# SAR1A (Uncharacterized protein) in Gallus gallus

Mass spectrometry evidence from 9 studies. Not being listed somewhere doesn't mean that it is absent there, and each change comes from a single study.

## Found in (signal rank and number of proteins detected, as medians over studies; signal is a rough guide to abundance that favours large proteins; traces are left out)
* chondrogenic micromass culture  rank 300 of 5900 (1 study)
* midbrain  rank 550 of 5800 (1 study)
* embryonic fibroblasts  rank 610 of 2300 (1 study)
* liver  rank 1200 of 5300 (1 study)
* DT40 cells  rank 1300 of 5100 (2 studies, 850 to 1800)
* brain  rank 1500 of 6300 (1 study)

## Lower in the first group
* blood plasma of Ross 308 broiler chickens; resilient vs susceptible birds, 48 h after H7N1 HPAIV infection: 5.7× (n=2)

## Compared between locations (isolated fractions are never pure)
* Gallus gallus embryo cells; migrasomes (trypsin) vs cell body: 1.3× higher (n=2)